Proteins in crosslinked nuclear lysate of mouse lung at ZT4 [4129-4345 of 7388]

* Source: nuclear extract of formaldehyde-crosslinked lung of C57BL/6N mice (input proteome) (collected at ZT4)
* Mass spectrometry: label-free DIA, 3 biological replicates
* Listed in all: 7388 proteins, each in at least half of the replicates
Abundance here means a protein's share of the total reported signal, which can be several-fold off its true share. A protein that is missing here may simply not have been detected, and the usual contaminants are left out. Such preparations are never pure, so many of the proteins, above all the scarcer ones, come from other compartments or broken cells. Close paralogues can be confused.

4129. Ube4a – Ubiquitin conjugation factor E4 A: 16 ppm, usual location: cytoplasm
4130. Tmub1 – Transmembrane and ubiquitin-like domain-containing protein 1: 16 ppm, usual location: membrane and postsynaptic cell membrane
4131. Ints14 – Integrator complex subunit 14: 16 ppm, usual location: nucleus
4132. Pum1 – Pumilio homolog 1: 16 ppm, usual location: cytoplasm and p-body
4133. Stx6 – Syntaxin-6: 16 ppm, usual location: Golgi and recycling endosome membrane
4134. C1qb – Complement C1q subcomponent subunit B: 16 ppm, usual location: secreted and cell surface
4135. Oxr1 – Oxidation resistance protein 1: 16 ppm, usual location: mitochondrion and nucleus
4136. Hdgfl3 – Hepatoma-derived growth factor-related protein 3: 16 ppm, usual location: nucleus
4137. Gp6 – Platelet glycoprotein VI: 16 ppm, usual location: cell membrane
4138. Fam136a – Protein FAM136A: 16 ppm
4139. Fkbp7 – Peptidyl-prolyl cis-trans isomerase FKBP7: 16 ppm, usual location: endoplasmic reticulum
4140. Fgfr4 – Fibroblast growth factor receptor 4: 16 ppm, detected in 2 of 3, usual location: cell membrane and endosome
4141. Gstm7 – Glutathione S-transferase Mu 7: 16 ppm, usual location: cytoplasm
4142. Cap2 – Adenylyl cyclase-associated protein 2: 16 ppm, usual location: cell membrane
4143. Scaf8 – SR-related and CTD-associated factor 8: 16 ppm, usual location: nucleus
4144. Pih1d1 – PIH1 domain-containing protein 1: 16 ppm, usual location: nucleus
4145. Mcc – Isoform of G3UW40, Mutated in colorectal cancers: 16 ppm
4146. Cyth2 – Cytohesin-2: 16 ppm, usual location: cell membrane and cytoplasm
4147. Naa35 – N-alpha-acetyltransferase 35, NatC auxiliary subunit: 16 ppm, usual location: cytoplasm
4148. Prpf3 – U4/U6 small nuclear ribonucleoprotein Prp3: 15 ppm, usual location: nucleus
4149. Cpsf7 – Cleavage and polyadenylation specificity factor subunit 7: 15 ppm, usual location: nucleus and cytoplasm
4150. Alkbh3 – Alpha-ketoglutarate-dependent dioxygenase alkB homolog 3: 15 ppm, usual location: nucleus and cytoplasm
4151. Atxn2 – Ataxin-2: 15 ppm, usual location: cytoplasm
4152. Copz2 – Coatomer subunit zeta-2: 15 ppm, usual location: cytoplasm and cytosol
4153. Ikzf4 – Zinc finger protein Eos: 15 ppm, detected in 2 of 3, usual location: nucleus
4154. Tkfc – Triokinase/FMN cyclase: 15 ppm
4155. Ralgapa1 – Ral GTPase-activating protein subunit alpha-1: 15 ppm, usual location: cytoplasm and nucleus
4156. Pglyrp2 – N-acetylmuramoyl-L-alanine amidase: 15 ppm, usual location: secreted and membrane
4157. Cpsf3 – Cleavage and polyadenylation specificity factor subunit 3: 15 ppm, usual location: nucleus
4158. Bltp3b – Bridge-like lipid transfer protein family member 3B: 15 ppm, usual location: cytoplasm and cytosol
4159. Kif1b – Kinesin-like protein KIF1B: 15 ppm, usual location: cytoplasm and cytoskeleton
4160. Trip11 – Thyroid hormone receptor interactor 11: 15 ppm
4161. Larp7 – La-related protein 7: 15 ppm, usual location: nucleus and nucleoplasm
4162. Znf830 – Zinc finger protein 830: 15 ppm, usual location: nucleus and chromosome
4163. Hemk2 – Methyltransferase HEMK2: 15 ppm, usual location: nucleus
4164. Sowahc – Ankyrin repeat domain-containing protein SOWAHC: 15 ppm
4165. Q5EBG8 – Uncharacterized protein C1orf50 homolog: 15 ppm
4166. Arvcf – Splicing regulator ARVCF: 15 ppm, usual location: cell junction and adherens junction
4167. Ndufb11 – NADH dehydrogenase [ubiquinone] 1 beta subcomplex subunit 11, mitochondrial: 15 ppm, usual location: mitochondrion
4168. Mocos – Molybdenum cofactor sulfurase: 15 ppm
4169. Dop1b – Protein DOP1B: 15 ppm, usual location: early endosome membrane and Golgi
4170. Atad5 – ATPase family AAA domain-containing protein 5: 15 ppm, usual location: nucleus
4171. Ipo9 – Importin-9: 15 ppm, usual location: cytoplasm and nucleus
4172. Zfand2b – AN1-type zinc finger protein 2B: 15 ppm, usual location: endoplasmic reticulum
4173. Trip4 – Activating signal cointegrator 1: 15 ppm, usual location: nucleus and cytoplasm
4174. Mia2 – Melanoma inhibitory activity protein 2: 15 ppm, usual location: endoplasmic reticulum
4175. Igkv10-96 – Immunoglobulin kappa variable 10-96: 15 ppm, detected in 2 of 3
4176. Fmnl2 – Formin-like protein 2: 15 ppm
4177. Cdv3 – Protein CDV3: 15 ppm, usual location: cytoplasm
4178. Fam221a – Protein FAM221A: 15 ppm
4179. Fat1 – FAT atypical cadherin 1: 15 ppm
4180. Mrpl4 – Large ribosomal subunit protein uL4m: 15 ppm, usual location: mitochondrion
4181. Itga9 – Integrin alpha-9: 15 ppm, usual location: membrane
4182. Get4 – Golgi to ER traffic protein 4 homolog: 15 ppm, usual location: cytoplasm and cytosol
4183. Txndc9 – Thioredoxin domain-containing protein 9: 15 ppm, usual location: cytoplasm and nucleus
4184. Zbtb7a – Zinc finger and BTB domain-containing protein 7A: 15 ppm, usual location: nucleus
4185. Fkbp10 – Peptidyl-prolyl cis-trans isomerase FKBP10: 15 ppm, usual location: endoplasmic reticulum
4186. Cog6 – Conserved oligomeric Golgi complex subunit 6: 15 ppm, usual location: Golgi
4187. Pqbp1 – Polyglutamine-binding protein 1: 15 ppm, usual location: nucleus and cytoplasmic granule
4188. Mcm3 – DNA replication licensing factor MCM3: 15 ppm, usual location: nucleus and chromosome
4189. Abr – Active breakpoint cluster region-related protein: 15 ppm, usual location: cell projection and dendritic spine
4190. Tpd52 – Tumor protein D52: 15 ppm
4191. Trp53rka – non-specific serine/threonine protein kinase: 15 ppm
4192. Ebna1bp2 – Probable rRNA-processing protein EBP2: 15 ppm, usual location: nucleus and nucleolus
4193. Dhx38 – RNA helicase: 15 ppm
4194. Fam89b – Leucine repeat adapter protein 25: 15 ppm, usual location: cytoplasm and cell projection
4195. Plcg2 – 1-phosphatidylinositol 4,5-bisphosphate phosphodiesterase gamma-2: 15 ppm, usual location: membrane raft
4196. Mbd3 – Methyl-CpG-binding domain protein 3: 15 ppm, usual location: nucleus and chromosome
4197. Cpa3 – Mast cell carboxypeptidase A: 15 ppm, usual location: cytoplasmic vesicle and secretory vesicle
4198. Tfam – Transcription factor A, mitochondrial: 15 ppm, usual location: mitochondrion and nucleus
4199. Jmy – Junction-mediating and -regulatory protein: 15 ppm, usual location: nucleus and cytoplasmic vesicle
4200. Tie1 – Tyrosine-protein kinase receptor Tie-1: 15 ppm, usual location: cell membrane
4201. Mtif3 – Translation initiation factor IF-3, mitochondrial: 15 ppm, usual location: mitochondrion
4202. Vipas39 – Spermatogenesis-defective protein 39 homolog: 15 ppm, usual location: cytoplasm and cytoplasmic vesicle
4203. Mypn – Myopalladin: 15 ppm, usual location: cytoplasm and nucleus
4204. Dmap1 – DNA methyltransferase 1-associated protein 1: 15 ppm, usual location: nucleus and cytoplasm
4205. Htra1 – Serine protease HTRA1: 15 ppm, usual location: cell membrane and secreted
4206. Scaf4 – SR-related and CTD-associated factor 4: 15 ppm, usual location: nucleus
4207. Rab33b – Ras-related protein Rab-33B: 15 ppm, usual location: Golgi and preautophagosomal structure membrane
4208. Amacr – Alpha-methylacyl-CoA racemase: 15 ppm, usual location: peroxisome and mitochondrion
4209. Phf2 – Lysine-specific demethylase PHF2: 15 ppm, usual location: nucleus and nucleolus
4210. Aaas – Aladin: 15 ppm, usual location: nucleus and nuclear pore complex
4211. Zpr1 – Zinc finger protein ZPR1: 15 ppm, usual location: nucleus and cytoplasm
4212. Psmg1 – Proteasome assembly chaperone 1: 15 ppm, usual location: cytoplasm and endoplasmic reticulum
4213. Drg2 – Developmentally-regulated GTP-binding protein 2: 15 ppm, usual location: nucleus and cytoplasm
4214. Ensa – Alpha-endosulfine: 15 ppm, usual location: cytoplasm
4215. Rfc4 – Replication factor C subunit 4: 15 ppm, usual location: nucleus
4216. Psmg3 – Proteasome assembly chaperone 3: 15 ppm
4217. Herc2 – E3 ubiquitin-protein ligase HERC2: 15 ppm, usual location: cytoplasm and cytoskeleton
4218. Trim32 – E3 ubiquitin-protein ligase TRIM32: 15 ppm, usual location: cytoplasm
4219. Wdr12 – Ribosome biogenesis protein WDR12: 15 ppm, usual location: nucleus and nucleolus
4220. Cage1 – Cancer-associated gene 1 protein homolog: 15 ppm
4221. Grap2 – GRB2-related adaptor protein 2: 15 ppm, usual location: nucleus and cytoplasm
4222. Bri3bp – BRI3-binding protein: 15 ppm, usual location: mitochondrion
4223. Abitram – Protein Abitram: 15 ppm, usual location: nucleus and cell projection
4224. Creb1 – Cyclic AMP-responsive element-binding protein 1: 15 ppm, usual location: nucleus
4225. Slc44a3 – Choline transporter-like protein 3: 15 ppm, usual location: membrane
4226. Babam2 – BRISC and BRCA1-A complex member 2: 15 ppm, usual location: cytoplasm and nucleus
4227. Stx16 – Syntaxin-16: 15 ppm, usual location: Golgi
4228. Nubp2 – Cytosolic Fe-S cluster assembly factor NUBP2: 15 ppm, usual location: nucleus and cytoplasm
4229. Selenoo – Protein adenylyltransferase SelO, mitochondrial: 15 ppm, usual location: mitochondrion
4230. Sirpa – Tyrosine-protein phosphatase non-receptor type substrate 1: 15 ppm, usual location: membrane
4231. Apeh – Acylamino-acid-releasing enzyme: 15 ppm, usual location: cytoplasm
4232. Cetn3 – Centrin-3: 15 ppm, usual location: cytoplasm and cytoskeleton
4233. Abi3 – ABI gene family member 3: 15 ppm, usual location: cytoplasm
4234. Ankrd40 – Ankyrin repeat domain-containing protein 40: 15 ppm
4235. Nop10 – H/ACA ribonucleoprotein complex subunit 3: 15 ppm, usual location: nucleus and nucleolus
4236. Map4k4 – Mitogen-activated protein kinase kinase kinase kinase 4: 15 ppm, usual location: cytoplasm
4237. Riox2 – Ribosomal oxygenase 2: 15 ppm, usual location: nucleus and nucleolus
4238. Znfx1 – NFX1-type zinc finger-containing protein 1: 15 ppm, usual location: mitochondrion and cytoplasm
4239. Mrpl17 – Large ribosomal subunit protein bL17m: 15 ppm, usual location: mitochondrion
4240. Epcam – Epithelial cell adhesion molecule: 15 ppm, usual location: lateral cell membrane and cell junction
4241. Scyl1 – N-terminal kinase-like protein: 15 ppm, usual location: cytoplasm and cytoskeleton
4242. Arfgef3 – Brefeldin A-inhibited guanine nucleotide-exchange protein 3: 15 ppm, usual location: cytoplasmic vesicle and secretory vesicle
4243. Bckdha – 2-oxoisovalerate dehydrogenase subunit alpha, mitochondrial: 15 ppm, usual location: mitochondrion
4244. Anapc1 – Anaphase-promoting complex subunit 1: 15 ppm
4245. Vrk3 – Serine/threonine-protein kinase VRK3: 15 ppm, usual location: nucleus and cytoplasm
4246. Fam98a – Protein FAM98A: 15 ppm
4247. Npc2 – NPC intracellular cholesterol transporter 2: 15 ppm, usual location: secreted and endoplasmic reticulum
4248. Ggcx – Vitamin K-dependent gamma-carboxylase: 15 ppm, usual location: endoplasmic reticulum
4249. Hpx – Hemopexin: 15 ppm, usual location: secreted
4250. Bnip3l – BCL2/adenovirus E1B 19 kDa protein-interacting protein 3-like: 15 ppm, usual location: nucleus and endoplasmic reticulum
4251. Ca8 – Carbonic anhydrase-related protein: 15 ppm
4252. Kpna1 – Importin subunit alpha-5: 15 ppm, usual location: cytoplasm and nucleus
4253. Ankrd28 – Serine/threonine-protein phosphatase 6 regulatory ankyrin repeat subunit A: 15 ppm, usual location: nucleus and nucleoplasm
4254. Emb – Embigin: 15 ppm, usual location: cell membrane and synapse
4255. Lsm7 – U6 snRNA-associated Sm-like protein LSm7: 15 ppm, usual location: nucleus
4256. Ube2r2 – Ubiquitin-conjugating enzyme E2 R2: 15 ppm
4257. Osbpl2 – Oxysterol-binding protein-related protein 2: 15 ppm, usual location: cytoplasm and cytosol
4258. Acss3 – Acyl-CoA synthetase short-chain family member 3, mitochondrial: 15 ppm, usual location: mitochondrion
4259. Ptpn23 – Tyrosine-protein phosphatase non-receptor type 23: 15 ppm, usual location: nucleus and cytoplasm
4260. L2hgdh – L-2-hydroxyglutarate dehydrogenase, mitochondrial: 15 ppm, usual location: mitochondrion
4261. Supv3l1 – ATP-dependent RNA helicase SUPV3L1, mitochondrial: 15 ppm, usual location: nucleus and mitochondrion
4262. Yme1l1 – ATP-dependent zinc metalloprotease YME1L1: 15 ppm, usual location: mitochondrion
4263. Snx14 – Sorting nexin-14: 15 ppm, usual location: lysosome and late endosome membrane
4264. Dock2 – Dedicator of cytokinesis protein 2: 15 ppm, usual location: endomembrane system and cytoplasm
4265. Kit – Mast/stem cell growth factor receptor Kit: 15 ppm, usual location: cell membrane and cytoplasm
4266. Pank4 – 4'-phosphopantetheine phosphatase: 15 ppm, usual location: cytoplasm
4267. Mtnd4 – NADH-ubiquinone oxidoreductase chain 4: 15 ppm, usual location: mitochondrion
4268. Mff – Mitochondrial fission factor: 15 ppm, usual location: mitochondrion and peroxisome
4269. Pbxip1 – Pre-B-cell leukemia transcription factor-interacting protein 1: 15 ppm, usual location: cytoplasm and cytoskeleton
4270. Ctps2 – CTP synthase 2: 15 ppm
4271. Ctr9 – RNA polymerase-associated protein CTR9 homolog: 15 ppm, usual location: nucleus
4272. Arhgap5 – Rho GTPase-activating protein 5: 15 ppm, usual location: cytoplasm and cell membrane
4273. Fchsd2 – F-BAR and double SH3 domains protein 2: 15 ppm, usual location: cytoplasm and cell junction
4274. Eml4 – Echinoderm microtubule-associated protein-like 4: 15 ppm, usual location: cytoplasm and cytoskeleton
4275. Abca8b – ABC-type organic anion transporter ABCA8B: 15 ppm, usual location: cell membrane and basolateral cell membrane
4276. Sdc1 – Syndecan-1: 15 ppm, usual location: membrane and secreted
4277. Mrpl44 – Large ribosomal subunit protein mL44: 15 ppm, usual location: mitochondrion
4278. Cyp4v2 – Cytochrome P450 4V2: 15 ppm, usual location: endoplasmic reticulum
4279. Fip1l1 – Pre-mRNA 3'-end-processing factor FIP1: 15 ppm, usual location: nucleus
4280. Adamtsl4 – ADAMTS-like protein 4: 15 ppm, usual location: secreted and extracellular space
4281. Pcm1 – Pericentriolar material 1 protein: 15 ppm, usual location: cytoplasm and cytoskeleton
4282. Lyrm4 – LYR motif-containing protein 4: 15 ppm, usual location: mitochondrion and nucleus
4283. Sh3bp1 – SH3 domain-binding protein 1: 15 ppm, usual location: cell projection and cell junction
4284. Uxs1 – UDP-glucuronic acid decarboxylase 1: 15 ppm, usual location: Golgi
4285. Mafk – Transcription factor MafK: 15 ppm, usual location: nucleus
4286. Prrc2b – Protein PRRC2B: 15 ppm
4287. Cpeb4 – Cytoplasmic polyadenylation element-binding protein 4: 15 ppm, usual location: cytoplasm and cell projection
4288. Utp6 – U3 small nucleolar RNA-associated protein 6 homolog: 15 ppm, detected in 2 of 3, usual location: nucleus and nucleolus
4289. Podn – Podocan: 15 ppm, usual location: secreted and extracellular space
4290. Gja1 – Gap junction alpha-1 protein: 14 ppm, usual location: cell membrane and cell junction
4291. Smdt1 – Essential MCU regulator, mitochondrial: 14 ppm, usual location: mitochondrion
4292. Necap2 – Adaptin ear-binding coat-associated protein 2: 14 ppm, usual location: cytoplasmic vesicle and clathrin-coated vesicle membrane
4293. Wdr77 – Methylosome protein WDR77: 14 ppm, usual location: nucleus and cytoplasm
4294. Srp14 – Signal recognition particle 14 kDa protein: 14 ppm, usual location: cytoplasm
4295. Nudt16l1 – Tudor-interacting repair regulator protein: 14 ppm, usual location: nucleus
4296. Sts – Steryl-sulfatase: 14 ppm, usual location: microsome membrane and endoplasmic reticulum
4297. Mad1l1 – Mitotic spindle assembly checkpoint protein MAD1: 14 ppm, usual location: nucleus and chromosome
4298. Casp6 – Caspase-6: 14 ppm, usual location: cytoplasm and nucleus
4299. Rtn2 – Reticulon-2: 14 ppm, usual location: endoplasmic reticulum and sarcoplasmic reticulum membrane
4300. Cnst – Consortin: 14 ppm, usual location: cell membrane and Golgi
4301. Ccm2 – Cerebral cavernous malformations protein 2 homolog: 14 ppm, usual location: cytoplasm
4302. Hook1 – Protein Hook homolog 1: 14 ppm, usual location: cytoplasm and cytoskeleton
4303. Aifm2 – Ferroptosis suppressor protein 1: 14 ppm, usual location: lipid droplet and cell membrane
4304. Bcl10 – B-cell lymphoma/leukemia 10: 14 ppm, usual location: cytoplasm and membrane raft
4305. Tbc1d22a – TBC1 domain family member 22A: 14 ppm
4306. Plod1 – Procollagen-lysine,2-oxoglutarate 5-dioxygenase 1: 14 ppm, usual location: rough endoplasmic reticulum membrane
4307. Ash2l – Set1/Ash2 histone methyltransferase complex subunit ASH2: 14 ppm, usual location: nucleus
4308. Wdr33 – pre-mRNA 3' end processing protein WDR33: 14 ppm, usual location: nucleus
4309. Vps41 – Vacuolar protein sorting-associated protein 41 homolog: 14 ppm, usual location: endosome membrane and late endosome membrane
4310. Isyna1 – Inositol-3-phosphate synthase 1: 14 ppm, usual location: cytoplasm
4311. Nln – Neurolysin, mitochondrial: 14 ppm, usual location: mitochondrion and cytoplasm
4312. Wapl – Wings apart-like protein homolog: 14 ppm, usual location: nucleus and chromosome
4313. Tmem33 – Transmembrane protein 33: 14 ppm, usual location: endoplasmic reticulum and melanosome
4314. Slfn5 – Schlafen family member 5: 14 ppm
4315. Gimap1 – GTPase IMAP family member 1: 14 ppm, usual location: endoplasmic reticulum and Golgi
4316. Rbm22 – Pre-mRNA-splicing factor RBM22: 14 ppm, usual location: nucleus and cytoplasm
4317. Maip1 – m-AAA protease-interacting protein 1, mitochondrial: 14 ppm, usual location: mitochondrion
4318. Snx15 – Sorting nexin-15: 14 ppm, usual location: cytoplasm and membrane
4319. Cnot10 – CCR4-NOT transcription complex subunit 10: 14 ppm, usual location: cytoplasm and nucleus
4320. Mrpl43 – Large ribosomal subunit protein mL43: 14 ppm, usual location: mitochondrion
4321. Slc25a12 – Electrogenic aspartate/glutamate antiporter SLC25A12, mitochondrial: 14 ppm, usual location: mitochondrion
4322. Rabl3 – Rab-like protein 3: 14 ppm
4323. Dnajc10 – DnaJ homolog subfamily C member 10: 14 ppm, usual location: endoplasmic reticulum
4324. Cwf19l1 – CWF19-like protein 1: 14 ppm
4325. Dhrs13 – Dehydrogenase/reductase SDR family member 13: 14 ppm, usual location: secreted
4326. Ripk3 – Receptor-interacting serine/threonine-protein kinase 3: 14 ppm, usual location: cytoplasm and cytosol
4327. Ccnt1 – Cyclin-T1: 14 ppm, usual location: nucleus
4328. Trappc4 – Trafficking protein particle complex subunit 4: 14 ppm, usual location: postsynaptic cell membrane and Golgi
4329. Trappc2l – Trafficking protein particle complex subunit 2-like protein: 14 ppm, usual location: cytoplasm and perinuclear region
4330. Acad11 – Acyl-CoA dehydrogenase family member 11: 14 ppm, usual location: peroxisome and mitochondrion
4331. Lyplal1 – Lysophospholipase-like protein 1: 14 ppm, usual location: cytoplasm and cytosol
4332. Chkb – Choline/ethanolamine kinase: 14 ppm
4333. Creg1 – Protein CREG1: 14 ppm, usual location: secreted
4334. Rbx1 – E3 ubiquitin-protein ligase RBX1: 14 ppm, usual location: cytoplasm and nucleus
4335. Itch – E3 ubiquitin-protein ligase Itchy: 14 ppm, usual location: cell membrane and cytoplasm
4336. Thoc2 – THO complex subunit 2: 14 ppm, usual location: nucleus and cytoplasm
4337. Fadd – FAS-associated death domain protein: 14 ppm, usual location: cytoplasm
4338. Rtn1 – Reticulon-1: 14 ppm, usual location: endoplasmic reticulum and Golgi
4339. Tlr3 – Toll-like receptor 3: 14 ppm, usual location: endoplasmic reticulum and endosome membrane
4340. Map3k4 – Mitogen-activated protein kinase kinase kinase 4: 14 ppm, usual location: cytoplasm and perinuclear region
4341. Dip2c – Isoform of E9PWR4, Dip2c protein: 14 ppm
4342. Osbpl10 – Oxysterol-binding protein-related protein 10: 14 ppm, usual location: cytoplasm and cytoskeleton
4343. Exog – Nuclease EXOG, mitochondrial: 14 ppm, usual location: mitochondrion
4344. Cabin1 – Calcineurin binding protein 1: 14 ppm
4345. Shroom4 – Protein Shroom4: 14 ppm, usual location: cytoplasm and cytoskeleton